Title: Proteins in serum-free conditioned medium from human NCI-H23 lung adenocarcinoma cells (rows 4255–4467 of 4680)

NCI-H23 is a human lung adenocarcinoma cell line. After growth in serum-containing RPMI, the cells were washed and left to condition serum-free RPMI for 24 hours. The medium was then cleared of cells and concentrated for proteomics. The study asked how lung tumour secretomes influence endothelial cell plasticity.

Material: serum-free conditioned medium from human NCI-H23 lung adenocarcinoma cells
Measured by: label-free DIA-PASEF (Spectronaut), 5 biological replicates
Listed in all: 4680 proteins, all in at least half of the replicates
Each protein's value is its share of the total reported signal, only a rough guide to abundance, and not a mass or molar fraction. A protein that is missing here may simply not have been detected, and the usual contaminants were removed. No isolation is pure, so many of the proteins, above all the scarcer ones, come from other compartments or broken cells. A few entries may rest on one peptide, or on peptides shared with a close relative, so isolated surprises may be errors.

IREB2 (Iron-responsive element-binding protein 2): 7.3 ppm, detected in 3 of 5, annotated in: cytoplasm; TOMM22 (Mitochondrial import receptor subunit TOM22 homolog): 7.3 ppm, annotated in: mitochondrion; APTX (Aprataxin): 7.3 ppm, detected in 4 of 5, annotated in: nucleus and nucleoplasm; DMAP1 (DNA methyltransferase 1-associated protein 1): 7.3 ppm, annotated in: nucleus and cytoplasm; CENPS (Centromere protein S): 7.3 ppm, annotated in: nucleus and chromosome; PNMA2 (Paraneoplastic antigen Ma2): 7.3 ppm, detected in 4 of 5, annotated in: nucleus and nucleolus; TEX10 (Testis-expressed protein 10): 7.3 ppm, detected in 4 of 5, annotated in: nucleus and nucleoplasm; SERPINB5 (Serpin B5): 7.2 ppm, detected in 4 of 5, annotated in: secreted and extracellular space; FKRP (Ribitol 5-phosphate transferase FKRP): 7.2 ppm, detected in 3 of 5, annotated in: Golgi and secreted; FCHO2 (F-BAR domain only protein 2): 7.2 ppm, detected in 4 of 5, annotated in: membrane and clathrin-coated pit; BPTF (Nucleosome-remodeling factor subunit BPTF): 7.2 ppm, detected in 3 of 5, annotated in: cytoplasm and nucleus; TNS3 (Tensin-3): 7.2 ppm, annotated in: cell junction and focal adhesion; SGO2 (Shugoshin 2): 7.2 ppm, detected in 4 of 5, annotated in: nucleus and chromosome; CPLX1 (Complexin-1): 7.2 ppm, annotated in: cytoplasm and cytosol; TMA16 (Translation machinery-associated protein 16): 7.1 ppm, detected in 4 of 5, annotated in: nucleus; AGPS (Alkyldihydroxyacetonephosphate synthase, peroxisomal): 7.1 ppm, annotated in: peroxisome; SRSF11 (Serine/arginine-rich splicing factor 11): 7.1 ppm, annotated in: nucleus; RAB3D (Ras-related protein Rab-3D): 7.1 ppm, detected in 4 of 5, annotated in: cell membrane; RALBP1 (RalA-binding protein 1): 7.1 ppm, detected in 4 of 5, annotated in: cell membrane and cytoplasm; CENPX (Centromere protein X): 7.1 ppm, detected in 3 of 5, annotated in: nucleus and chromosome.
ATP6V0C (V-type proton ATPase 16 kDa proteolipid subunit c): 7 ppm, annotated in: cytoplasmic vesicle and clathrin-coated vesicle membrane; MVB12A (Multivesicular body subunit 12A): 7 ppm, detected in 3 of 5, annotated in: cytoplasm and nucleus; CORO7 (Coronin-7): 7 ppm, detected in 3 of 5, annotated in: Golgi and cytoplasmic vesicle; Mgu (Uroporphyrinogen-III synthase): 7 ppm, detected in 3 of 5, annotated in: cytoplasm and cytosol; COMMD10 (COMM domain-containing protein 10): 7 ppm, annotated in: cytoplasm and nucleus; PIK3R4 (Phosphoinositide 3-kinase regulatory subunit 4): 7 ppm, annotated in: late endosome and cytoplasmic vesicle; KATNA1 (Katanin p60 ATPase-containing subunit A1): 6.9 ppm, detected in 3 of 5, annotated in: cytoplasm and midbody; MAGI3 (Membrane-associated guanylate kinase, WW and PDZ domain-containing protein 3): 6.9 ppm, detected in 4 of 5, annotated in: cell membrane and cell junction; ADAMTS12 (A disintegrin and metalloproteinase with thrombospondin motifs 12): 6.9 ppm, detected in 4 of 5, annotated in: secreted and extracellular space; RND3 (Rho-related GTP-binding protein RhoE): 6.9 ppm, detected in 4 of 5, annotated in: Golgi; CALCOCO2 (Calcium-binding and coiled-coil domain-containing protein 2): 6.9 ppm, annotated in: cytoplasm and perinuclear region; SMARCAD1 (SWI/SNF-related matrix-associated actin-dependent regulator of chromatin subfamily A containing DEAD/H box 1): 6.9 ppm, annotated in: nucleus and chromosome; PDLIM2 (PDZ and LIM domain protein 2): 6.9 ppm, detected in 3 of 5, annotated in: cytoplasm and nucleus; NIPBL (Nipped-B-like protein): 6.8 ppm, annotated in: nucleus and chromosome; ABCF3 (ATP-binding cassette sub-family F member 3): 6.8 ppm, detected in 4 of 5; NMT2 (Glycylpeptide N-tetradecanoyltransferase 2): 6.8 ppm, detected in 4 of 5, annotated in: cytoplasm and membrane; BUB1B (Mitotic checkpoint serine/threonine-protein kinase BUB1 beta): 6.8 ppm, detected in 3 of 5, annotated in: cytoplasm and nucleus; KIF22 (Kinesin-like protein KIF22): 6.8 ppm, detected in 4 of 5, annotated in: nucleus and cytoplasm; ALDH1A3 (Retinaldehyde dehydrogenase 3): 6.8 ppm, detected in 4 of 5, annotated in: cytoplasm; INIP (SOSS complex subunit C): 6.8 ppm, detected in 3 of 5, annotated in: nucleus.
NSDHL (Sterol-4-alpha-carboxylate 3-dehydrogenase, decarboxylating): 6.8 ppm, detected in 3 of 5, annotated in: endoplasmic reticulum and lipid droplet; TAGLN (Transgelin): 6.7 ppm, detected in 4 of 5, annotated in: cytoplasm; SH2D4A (SH2 domain-containing protein 4A): 6.7 ppm, detected in 4 of 5, annotated in: cytoplasm; TNRC6B (Trinucleotide repeat-containing gene 6B protein): 6.7 ppm, annotated in: cytoplasm and p-body; THAP12 (52 kDa repressor of the inhibitor of the protein kinase): 6.7 ppm; RPP25 (Ribonuclease P protein subunit p25): 6.7 ppm, annotated in: nucleus and nucleolus; DCAF13 (DDB1- and CUL4-associated factor 13): 6.7 ppm, detected in 3 of 5, annotated in: nucleus and nucleolus; CEP55 (Centrosomal protein of 55 kDa): 6.7 ppm, annotated in: cytoplasm and cytoskeleton; NCAPD3 (Condensin-2 complex subunit D3): 6.6 ppm, detected in 4 of 5, annotated in: nucleus; UBAC1 (Ubiquitin-associated domain-containing protein 1): 6.6 ppm, detected in 3 of 5, annotated in: cytoplasm; SEMA3E (Semaphorin-3E): 6.6 ppm, detected in 3 of 5, annotated in: secreted; ARHGAP12 (Rho GTPase-activating protein 12): 6.6 ppm; SLC38A1 (Sodium-coupled neutral amino acid symporter 1): 6.6 ppm, detected in 3 of 5, annotated in: cell membrane; SLC9A1 (Sodium/hydrogen exchanger 1): 6.6 ppm, annotated in: cell membrane and basolateral cell membrane; ARFIP2 (Arfaptin-2): 6.6 ppm, detected in 4 of 5, annotated in: Golgi; DHTKD1 (2-oxoadipate dehydrogenase complex component E1): 6.5 ppm, detected in 3 of 5, annotated in: mitochondrion; FAM83D (Protein FAM83D): 6.5 ppm, detected in 4 of 5, annotated in: cytoplasm and cytoskeleton; IRF3 (Interferon regulatory factor 3): 6.5 ppm, annotated in: cytoplasm and nucleus; GFER (FAD-linked sulfhydryl oxidase ALR): 6.5 ppm, detected in 3 of 5, annotated in: mitochondrion and cytoplasm; DBT (Lipoamide acyltransferase component of branched-chain alpha-keto acid dehydrogenase complex, mitochondrial): 6.5 ppm, detected in 3 of 5, annotated in: mitochondrion.
TST (Thiosulfate sulfurtransferase): 6.5 ppm, detected in 3 of 5, annotated in: mitochondrion; ANAPC2 (Anaphase-promoting complex subunit 2): 6.5 ppm; TMEM43 (Transmembrane protein 43): 6.5 ppm, detected in 3 of 5, annotated in: endoplasmic reticulum and nucleus; RRP15 (RRP15-like protein): 6.4 ppm; CPSF4 (Cleavage and polyadenylation specificity factor subunit 4): 6.4 ppm, detected in 4 of 5, annotated in: nucleus; CDK5RAP3 (CDK5 regulatory subunit-associated protein 3): 6.4 ppm, annotated in: endoplasmic reticulum and cytoplasm; HELLS (Lymphoid-specific helicase): 6.4 ppm, detected in 4 of 5, annotated in: nucleus; TFDP1 (Transcription factor Dp-1): 6.4 ppm, annotated in: nucleus and cytoplasm; TASOR2 (Protein TASOR 2): 6.4 ppm; ARHGAP18 (Rho GTPase-activating protein 18): 6.4 ppm, annotated in: cytoplasm; ATN1 (Atrophin-1): 6.4 ppm, annotated in: nucleus and cytoplasm; CAV2 (Caveolin-2): 6.3 ppm, detected in 4 of 5, annotated in: nucleus and cytoplasm; KANK2 (KN motif and ankyrin repeat domain-containing protein 2): 6.3 ppm, detected in 4 of 5, annotated in: cytoplasm and mitochondrion; ALDH2 (Aldehyde dehydrogenase, mitochondrial): 6.3 ppm, annotated in: mitochondrion; TMX3 (Protein disulfide-isomerase TMX3): 6.3 ppm, annotated in: endoplasmic reticulum; AKT2 (RAC-beta serine/threonine-protein kinase): 6.3 ppm, annotated in: cytoplasm and nucleus; VPS33A (Vacuolar protein sorting-associated protein 33A): 6.3 ppm, detected in 4 of 5, annotated in: cytoplasmic vesicle and late endosome membrane; SIKE1 (Suppressor of IKBKE 1): 6.3 ppm, annotated in: cytoplasm; GREM1 (Gremlin-1): 6.3 ppm, detected in 3 of 5, annotated in: secreted; ARAF (Serine/threonine-protein kinase A-Raf): 6.3 ppm.
SS18 (Protein SSXT): 6.3 ppm, detected in 4 of 5, annotated in: nucleus; MGME1 (Mitochondrial genome maintenance exonuclease 1): 6.3 ppm, annotated in: mitochondrion; DNTTIP2 (Deoxynucleotidyltransferase terminal-interacting protein 2): 6.3 ppm, annotated in: nucleus and nucleolus; ANKS1A (Ankyrin repeat and SAM domain-containing protein 1A): 6.2 ppm, annotated in: cytoplasm and cell projection; TPRKB (EKC/KEOPS complex subunit TPRKB): 6.2 ppm, detected in 4 of 5, annotated in: cytoplasm and cytosol; SMG9 (Nonsense-mediated mRNA decay factor SMG9): 6.2 ppm; CCDC59 (Thyroid transcription factor 1-associated protein 26): 6.2 ppm, annotated in: nucleus; VCPIP1 (Deubiquitinating protein VCPIP1): 6.2 ppm, annotated in: nucleus and cytoplasm; TRAF2 (TNF receptor-associated factor 2): 6.2 ppm, detected in 4 of 5, annotated in: cytoplasm; UBR1 (E3 ubiquitin-protein ligase UBR1): 6.2 ppm, detected in 4 of 5, annotated in: cytoplasm and cytosol; MORC2 (ATPase MORC2): 6.2 ppm, annotated in: nucleus and cytoplasm; SEC61B (Protein transport protein Sec61 subunit beta): 6.2 ppm, detected in 3 of 5, annotated in: endoplasmic reticulum; UGGT2 (UDP-glucose:glycoprotein glucosyltransferase 2): 6.1 ppm, detected in 3 of 5, annotated in: endoplasmic reticulum; TRIM24 (Transcription intermediary factor 1-alpha): 6.1 ppm, annotated in: nucleus and cytoplasm; KLHL42 (Kelch-like protein 42): 6.1 ppm, detected in 4 of 5, annotated in: cytoplasm and cytoskeleton; HABP4 (Intracellular hyaluronan-binding protein 4): 6.1 ppm, detected in 4 of 5, annotated in: nucleus and cytoplasm; PXK (PX domain-containing protein kinase-like protein): 6 ppm, detected in 4 of 5, annotated in: cytoplasm and cell membrane; WASHC3 (WASH complex subunit 3): 6 ppm, annotated in: early endosome; MAP2K6 (Dual specificity mitogen-activated protein kinase kinase 6): 6 ppm, detected in 3 of 5, annotated in: nucleus and cytoplasm; WASH3P/WASH2P (Putative WAS protein family homolog 3): 6 ppm, detected in 3 of 5, annotated in: early endosome and early endosome membrane.
PGGHG (Protein-glucosylgalactosylhydroxylysine glucosidase): 5.9 ppm, detected in 3 of 5; MED1 (Mediator of RNA polymerase II transcription subunit 1): 5.9 ppm, annotated in: nucleus; ATG13 (Autophagy-related protein 13): 5.9 ppm, detected in 4 of 5, annotated in: cytoplasm and cytosol; LMTK2 (Serine/threonine-protein kinase LMTK2): 5.9 ppm, detected in 3 of 5, annotated in: membrane; MXRA7 (Matrix-remodeling-associated protein 7): 5.9 ppm, annotated in: membrane; LEO1 (RNA polymerase-associated protein LEO1): 5.9 ppm, annotated in: nucleus; TMX2 (Thioredoxin-related transmembrane protein 2): 5.9 ppm, detected in 4 of 5, annotated in: endoplasmic reticulum and mitochondrion; KCNAB2 (Voltage-gated potassium channel subunit beta-2): 5.9 ppm, detected in 3 of 5, annotated in: cytoplasm and membrane; ANAPC10 (Anaphase-promoting complex subunit 10): 5.9 ppm, detected in 3 of 5; REEP4 (Receptor expression-enhancing protein 4): 5.9 ppm, detected in 3 of 5, annotated in: endoplasmic reticulum; SMG1 (Serine/threonine-protein kinase SMG1): 5.9 ppm, annotated in: nucleus and cytoplasm; C1orf174 (UPF0688 protein C1orf174): 5.9 ppm, annotated in: nucleus; PKP3 (Plakophilin-3): 5.9 ppm, detected in 3 of 5, annotated in: nucleus and cell junction; GBF1 (Golgi-specific brefeldin A-resistance guanine nucleotide exchange factor 1): 5.8 ppm, detected in 4 of 5, annotated in: Golgi and endoplasmic reticulum; ARHGEF10 (Rho guanine nucleotide exchange factor 10): 5.8 ppm; LRATD2 (Protein LRATD2): 5.8 ppm, detected in 3 of 5; MLKL (Mixed lineage kinase domain-like protein): 5.8 ppm, detected in 4 of 5, annotated in: cytoplasm and cell membrane; WASHC4 (WASH complex subunit 4): 5.8 ppm, annotated in: early endosome; ADPGK (ADP-dependent glucokinase): 5.7 ppm, detected in 4 of 5, annotated in: secreted; WIPF1 (WAS/WASL-interacting protein family member 1): 5.7 ppm, detected in 4 of 5, annotated in: cytoplasmic vesicle and cytoplasm.
LAMTOR4 (Ragulator complex protein LAMTOR4): 5.7 ppm, annotated in: lysosome; PARVB (Beta-parvin): 5.7 ppm, detected in 4 of 5, annotated in: cell junction and focal adhesion; CAPG (Macrophage-capping protein): 5.7 ppm, detected in 4 of 5, annotated in: nucleus and cytoplasm; INPP5A (Inositol polyphosphate-5-phosphatase A): 5.7 ppm, detected in 3 of 5, annotated in: cell membrane and cell projection; CERT1 (Ceramide transfer protein): 5.7 ppm, annotated in: cytoplasm and Golgi; FZD6 (Frizzled-6): 5.7 ppm, detected in 4 of 5, annotated in: membrane and cell membrane; NCAM1 (Neural cell adhesion molecule 1): 5.7 ppm, detected in 3 of 5, annotated in: cell membrane and secreted; ZWINT (Outer kinetochore KNL1 complex subunit ZWINT): 5.7 ppm, annotated in: nucleus and chromosome; NCOR1 (Nuclear receptor corepressor 1): 5.7 ppm, detected in 4 of 5, annotated in: nucleus; BAZ2A (Bromodomain adjacent to zinc finger domain protein 2A): 5.6 ppm, detected in 3 of 5, annotated in: nucleus and nucleolus; LYPD3 (Ly6/PLAUR domain-containing protein 3): 5.6 ppm, detected in 3 of 5, annotated in: cell membrane; CACUL1 (CDK2-associated and cullin domain-containing protein 1): 5.6 ppm; CBX8 (Chromobox protein homolog 8): 5.6 ppm, detected in 3 of 5, annotated in: nucleus; PARG (Poly(ADP-ribose) glycohydrolase): 5.6 ppm, detected in 4 of 5, annotated in: nucleus and cytoplasm; LRRC20 (Leucine-rich repeat-containing protein 20): 5.6 ppm, detected in 3 of 5; TMF1 (TATA element modulatory factor): 5.6 ppm, detected in 4 of 5, annotated in: cytoplasm and nucleus; P4HA2 (Prolyl 4-hydroxylase subunit alpha-2): 5.6 ppm, detected in 3 of 5, annotated in: endoplasmic reticulum; ASCC2 (Activating signal cointegrator 1 complex subunit 2): 5.6 ppm, detected in 4 of 5, annotated in: nucleus; KIF3A (Kinesin-like protein KIF3A): 5.6 ppm, detected in 4 of 5, annotated in: cytoplasm and cytoskeleton; CDC42BPB (Serine/threonine-protein kinase MRCK beta): 5.6 ppm, annotated in: cytoplasm and cell membrane.
CD151 (CD151 antigen): 5.5 ppm, detected in 3 of 5, annotated in: cell membrane; TRIP12 (E3 ubiquitin-protein ligase TRIP12): 5.5 ppm, annotated in: nucleus and nucleoplasm; FAM76A (Protein FAM76A): 5.5 ppm, detected in 4 of 5; NPC1 (NPC intracellular cholesterol transporter 1): 5.5 ppm, detected in 3 of 5, annotated in: late endosome membrane and lysosome; PCCA (Propionyl-CoA carboxylase alpha chain, mitochondrial): 5.5 ppm, detected in 4 of 5, annotated in: mitochondrion; WAC (WW domain-containing adapter protein with coiled-coil): 5.5 ppm, detected in 4 of 5, annotated in: nucleus; ITFG1 (T-cell immunomodulatory protein): 5.5 ppm, detected in 3 of 5, annotated in: secreted and membrane; NFKBIE (NF-kappa-B inhibitor epsilon): 5.4 ppm, annotated in: cytoplasm; L1RE1 (LINE-1 retrotransposable element ORF1 protein): 5.4 ppm, detected in 3 of 5, annotated in: nucleus and nucleolus; ALDH5A1 (Succinate-semialdehyde dehydrogenase, mitochondrial): 5.4 ppm, detected in 3 of 5, annotated in: mitochondrion; POLA2 (DNA polymerase alpha subunit B): 5.4 ppm, detected in 3 of 5, annotated in: nucleus; THADA (tRNA (32-2'-O)-methyltransferase regulator THADA): 5.4 ppm, detected in 3 of 5; PHF14 (PHD finger protein 14): 5.4 ppm, annotated in: nucleus and chromosome; C2 (Complement C2): 5.4 ppm, detected in 4 of 5, annotated in: secreted and cell surface; ANAPC5 (Anaphase-promoting complex subunit 5): 5.3 ppm, detected in 4 of 5, annotated in: nucleus and cytoplasm; CAMK2G (Calcium/calmodulin-dependent protein kinase type II subunit gamma): 5.3 ppm, detected in 4 of 5, annotated in: sarcoplasmic reticulum membrane; MMAB (Corrinoid adenosyltransferase MMAB): 5.3 ppm, detected in 3 of 5, annotated in: mitochondrion; EHBP1 (EH domain-binding protein 1): 5.3 ppm, annotated in: cytoplasm and membrane; VPS37B (Vacuolar protein sorting-associated protein 37B): 5.3 ppm, annotated in: late endosome membrane; CDK13 (Cyclin-dependent kinase 13): 5.3 ppm, detected in 4 of 5, annotated in: nucleus.
GPC6 (Glypican-6): 5.2 ppm, detected in 3 of 5, annotated in: cell membrane and secreted; VPS37A (Vacuolar protein sorting-associated protein 37A): 5.2 ppm, annotated in: late endosome membrane and nucleus; ACBD5 (Acyl-CoA-binding domain-containing protein 5): 5.2 ppm, detected in 3 of 5, annotated in: peroxisome; DNLZ (DNL-type zinc finger protein): 5.2 ppm, detected in 4 of 5, annotated in: mitochondrion; Msrb3 (Methionine-R-sulfoxide reductase B3, mitochondrial): 5.2 ppm, detected in 4 of 5, annotated in: endoplasmic reticulum; TAP1 (Antigen peptide transporter 1): 5.2 ppm, annotated in: endoplasmic reticulum; TSPYL1 (Testis-specific Y-encoded-like protein 1): 5.2 ppm, detected in 3 of 5, annotated in: nucleus and nucleolus; DSN1 (Kinetochore-associated protein DSN1 homolog): 5.1 ppm, annotated in: nucleus and chromosome; GTF3C1 (General transcription factor 3C polypeptide 1): 5.1 ppm, detected in 4 of 5, annotated in: nucleus; GPATCH8 (G patch domain-containing protein 8): 5.1 ppm, detected in 3 of 5; TANGO6 (Transport and Golgi organization protein 6 homolog): 5.1 ppm, annotated in: membrane; RASAL2 (Ras GTPase-activating protein nGAP): 5.1 ppm, detected in 3 of 5; LAMTOR2 (Ragulator complex protein LAMTOR2): 5.1 ppm, detected in 3 of 5, annotated in: late endosome membrane and lysosome; PCCB (Propionyl-CoA carboxylase beta chain, mitochondrial): 5 ppm, detected in 3 of 5, annotated in: mitochondrion; MPG (DNA-3-methyladenine glycosylase): 5 ppm, annotated in: cytoplasm and mitochondrion; ISG20 (Interferon-stimulated gene 20 kDa protein): 5 ppm, annotated in: nucleus and nucleolus; PTS (6-pyruvoyl tetrahydrobiopterin synthase): 5 ppm, detected in 3 of 5; SLC12A7 (Solute carrier family 12 member 7): 5 ppm, detected in 3 of 5, annotated in: cell membrane; ISOC2 (Isochorismatase domain-containing protein 2): 5 ppm, detected in 3 of 5, annotated in: cytoplasm and nucleus; ANPEP (Aminopeptidase N): 5 ppm, annotated in: cell membrane.
RFC1 (Replication factor C subunit 1): 4.9 ppm, annotated in: nucleus; ABLIM1 (Actin-binding LIM protein 1): 4.9 ppm, detected in 4 of 5, annotated in: cytoplasm and cytoskeleton; DST (Dystonin): 4.9 ppm, annotated in: cytoplasm and cytoskeleton; NEXN (Nexilin): 4.9 ppm, detected in 3 of 5, annotated in: cytoplasm and cytoskeleton; PPP3CB (Serine/threonine-protein phosphatase 2B catalytic subunit beta isoform): 4.9 ppm, detected in 3 of 5, annotated in: cytoplasm; HOOK1 (Protein Hook homolog 1): 4.9 ppm, detected in 4 of 5, annotated in: cytoplasm and cytoskeleton; TIA1 (Cytotoxic granule associated RNA binding protein TIA1): 4.9 ppm, annotated in: nucleus and cytoplasm; C8orf33 (UPF0488 protein C8orf33): 4.9 ppm, detected in 4 of 5; PASK (PAS domain-containing serine/threonine-protein kinase): 4.9 ppm, detected in 4 of 5, annotated in: cytoplasm and nucleus; EVA1B (Protein eva-1 homolog B): 4.9 ppm, annotated in: membrane; PEG10 (Retrotransposon-derived protein PEG10): 4.9 ppm, annotated in: extracellular vesicle membrane and cytoplasm; SCD (Stearoyl-CoA desaturase): 4.9 ppm, detected in 3 of 5, annotated in: endoplasmic reticulum; RAB31 (Ras-related protein Rab-31): 4.9 ppm, detected in 4 of 5, annotated in: Golgi and early endosome; LRG1 (Leucine-rich alpha-2-glycoprotein): 4.8 ppm, detected in 3 of 5, annotated in: secreted; KEAP1 (Kelch-like ECH-associated protein 1): 4.8 ppm, detected in 3 of 5, annotated in: cytoplasm and nucleus; EPS8 (Epidermal growth factor receptor kinase substrate 8): 4.8 ppm, detected in 4 of 5, annotated in: cytoplasm and cell cortex; CKAP2 (Cytoskeleton-associated protein 2): 4.8 ppm, annotated in: cytoplasm and cytoskeleton; SSH3 (Protein phosphatase Slingshot homolog 3): 4.8 ppm, detected in 4 of 5, annotated in: cytoplasm and cytoskeleton; KRI1 (Protein KRI1 homolog): 4.7 ppm; ENTPD6 (Ectonucleoside triphosphate diphosphohydrolase 6): 4.7 ppm, detected in 3 of 5, annotated in: Golgi and secreted.
CCDC117 (Coiled-coil domain-containing protein 117): 4.7 ppm, detected in 3 of 5, annotated in: cytoplasm and cytoskeleton; USP28 (Ubiquitin carboxyl-terminal hydrolase 28): 4.7 ppm, detected in 4 of 5, annotated in: nucleus and nucleoplasm; ZAN (Zonadhesin): 4.7 ppm, detected in 3 of 5, annotated in: cell membrane; L3HYPDH (Trans-3-hydroxy-L-proline dehydratase): 4.7 ppm, detected in 3 of 5; CD82 (CD82 antigen): 4.6 ppm, detected in 4 of 5, annotated in: cell membrane and cytoplasmic vesicle; NXPE3 (NXPE family member 3): 4.6 ppm, detected in 3 of 5, annotated in: secreted; PRRC2B (Protein PRRC2B): 4.6 ppm; CD99 (CD99 antigen): 4.6 ppm, annotated in: membrane; NXT1 (NTF2-related export protein 1): 4.6 ppm, annotated in: nucleus and cytoplasm; IMPACT (Protein IMPACT): 4.6 ppm, detected in 3 of 5, annotated in: cytoplasm; RPP38 (Ribonuclease P protein subunit p38): 4.6 ppm, detected in 4 of 5, annotated in: nucleus and nucleolus; MMP24OS (Protein MMP24OS): 4.6 ppm; SDF2 (Stromal cell-derived factor 2): 4.5 ppm, annotated in: secreted.